# Homo sapiens RING finger protein 37 (UBOX5)

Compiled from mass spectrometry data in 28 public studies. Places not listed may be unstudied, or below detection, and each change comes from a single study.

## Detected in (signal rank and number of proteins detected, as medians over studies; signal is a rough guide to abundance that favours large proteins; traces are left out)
PANC-1 cells  no. 3900 of 7800 (1 study)
IMR-90 cells  no. 4300 of 8100 (1 study)
HaCaT cells  no. 3900 of 6600 (1 study)
HEK293T cells  no. 4300 of 7600 (1 study)
germinal vesicle oocytes  no. 3900 of 6000 (1 study)
HaCaT cells (Homo sapiens with Human alphaherpesvirus 1)  no. 4100 of 6600 (1 study)
OPM-2 cells  no. 4600 of 8100 (1 study)
trophectoderm-like cells  no. 4800 of 8600 (1 study)
22Rv1 cells  no. 4400 of 7300 (1 study)
Huh7 cells  no. 5500 of 11000 (1 study)
LP-1 cells  no. 4800 of 8100 (1 study)
1321N1 cells  no. 5700 of 11000 (1 study)
SK-MEL-28 cells  no. 5700 of 11000 (1 study)
HCT116 cells  no. 5900 of 9900 (2 studies, 5600 to 6200)
induced pluripotent stem cells  no. 5800 of 8800 (2 studies, 4900 to 6700)
Merkel cell carcinoma xenograft tumor (Homo sapiens with Mus musculus)  no. 6800 of 11000 (1 study)
MDA-MB-468 cells  no. 7200 of 11000 (1 study)

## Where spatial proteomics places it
nucleus  NCI-H1568 cells, NCI-H1975 cells, NCI-H2009 cells

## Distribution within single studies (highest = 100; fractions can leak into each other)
HCC1569 cells 100, SK-BR-3 cells 89, HCC1187 cells 71, HCC1954 cells 60, down to MCF7 cells 37

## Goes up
JWJ-01-306 (5 days) vs DMSO [human pancreatic ductal adenocarcinoma cells]: 1.7x (n=3)
Pladienolide B (1.5 nM, 48 h) vs untreated [human SW620 colorectal adenocarcinoma cells]: 1.3x (n=3)
temozolomide for 6 days vs untreated [human U251 glioblastoma cells under continuous temozolomide treatment]: 2.1x (n=5)
temozolomide for 10 days vs untreated [human U251 glioblastoma cells under continuous temozolomide treatment]: 2.1x (n=5)

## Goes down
miR-34a vs negative control siRNA [human HEK293T cells]: 1.4x (n=5)
abasic-modified miR-34a vs negative control siRNA [human HEK293T cells]: 1.4x (n=5)
PHD2 and GSTP1 double knockout vs control [human HT29 colorectal cancer cells]: 1.9x (n=3)
Ngn2-induced neurons (18 days) vs hiPSCs [human hiPSC-derived Ngn2-induced neurons vs human hiPSCs]: 2.7x (n=2)
day 17 of differentiation vs day 0 iPSCs [human Ff-I01 iPSCs differentiated into hepatocyte-like cells in 2D culture]: 3.3x (n=2)
RMC-7977 (168 h) vs DMSO [human PANC-1 pancreatic cancer cells]: 1.9x (n=3)
5 uM brequinar (24 h) vs DMSO [human PaTu-8988T pancreatic cancer cells]: 2.1x (n=3)
10 µM TBBPA vs DMSO (8 days) [in vitro differentiated human SGBS adipocytes]: quantified only in DMSO 8 days (n=4)
differentiation for 10 days vs undifferentiated, wild type [human SH-SY5Y neuroblastoma cells]: 1.8x (n=3)
DON vs untreated [human U1 promonocytic cells latently infected with HIV-1]: 1.3x (n=3)
DON vs untreated [human U937 promonocytic cells]: 1.6x (n=3)
DON plus prostratin vs untreated [human U937 promonocytic cells]: 1.6x (n=3)

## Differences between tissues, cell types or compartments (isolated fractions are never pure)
membrane/organelle fraction vs cytosol, resting cells [Homo sapiens CD4+ T cells]: 2.8x lower (n=3)